**Escherichia coli uspD, Universal stress protein D**

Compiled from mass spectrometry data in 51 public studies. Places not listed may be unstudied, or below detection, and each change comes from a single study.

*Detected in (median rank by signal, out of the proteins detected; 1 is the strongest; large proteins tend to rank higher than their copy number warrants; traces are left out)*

• cultured cells (Escherichia coli with Eggerthella lenta) — #160 of 1300 (1 study)
• cultured cells (Escherichia coli with Escherichia phage hildybeyeler) — #740 of 2400 (1 study)
• cultured cells — #720 of 1700 (45 studies, middle half 540 to 960)
• biofilm — #1300 of 2200 (2 studies, 830 to 1700)
• cultured cells (Escherichia coli with Escherichia virus T7) — #1900 of 2700 (1 study)

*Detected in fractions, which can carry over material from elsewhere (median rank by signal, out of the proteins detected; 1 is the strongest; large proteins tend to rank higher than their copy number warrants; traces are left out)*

• cultured cells, extracellular vesicles — #220 of 750 (1 study)
• cultured cells, soluble fraction — #510 of 2100 (1 study)

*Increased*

• uropathogenic Escherichia coli CFT073 cells grown in MOPS glucose minimal medium; fur deletion vs wild type, anaerobic growth: 1.9x (n=3)
• Escherichia coli K-12 DH5α cells grown in M9LB medium; early stationary phase vs exponential phase: 3.1x (n=3)
• OOPS interphase (protein-RNA adducts) from UV-cross-linked Escherichia coli K-12 DH5α cells grown in M9LB medium; early stationary phase vs exponential phase: 2.4x (n=3)
• soluble fraction of E. coli delta metC cells grown in minimal medium to stationary phase; Resc4 expression vs natural metC expression: 1.7x (n=3)
• engineered E. coli strain MX203 cultures; 0.5 mM IPTG vs no IPTG, phaB plasmid: 1.6x (n=3)

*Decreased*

• Escherichia coli K-12 MG1655 cells grown in MOPS glucose minimal medium; aerobic vs anaerobic growth, wild type: 2.4x (n=3)
• Escherichia coli K-12 cells growing in LB; 90 min outgrowth vs stationary phase (0 min): 15x (n=2)
• Escherichia coli K-12 MG1655 cells grown in Gutnick minimal medium and nitrogen-starved for 24 h; sdsR deletion vs wild type: 1.4x (n=3)
• Escherichia coli ATCC 25922 grown to early stationary phase in Mueller-Hinton broth; nitroxoline-resistant mutant M10 vs wild type: 1.8x (n=4)
• Escherichia coli ATCC 25922 cultures in LB medium; recA deletion vs wild type, both treated with ciprofloxacin: 2.1x (n=6)
• Escherichia coli BW25113 cells grown anaerobically in LB with nitrate; mnmA deletion vs wild type: 1.8x (n=3)
• engineered formatotrophic Escherichia coli K4 strains carrying the mevalonate pathway plasmid; K4M* strain vs K4e parental strain, during mevalonate production: 2.5x (n=4)
• engineered formatotrophic Escherichia coli K4 strains carrying the mevalonate pathway plasmid; evolved K4Me1 vs K4e parental strain, during mevalonate production: 2.6x (n=4)
• engineered formatotrophic Escherichia coli K4 strains carrying the mevalonate pathway plasmid; evolved K4Me2 vs K4e parental strain, during mevalonate production: 5.3x (n=4)
• Escherichia coli cells grown in M9 minimal medium; glucose plus casamino acids vs glucose only, strain LY177: 1.6x (n=3)

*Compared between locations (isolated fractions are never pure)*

• Escherichia coli cultured cells; outer membrane vesicles vs parent whole bacteria: 3.4x higher (n=3)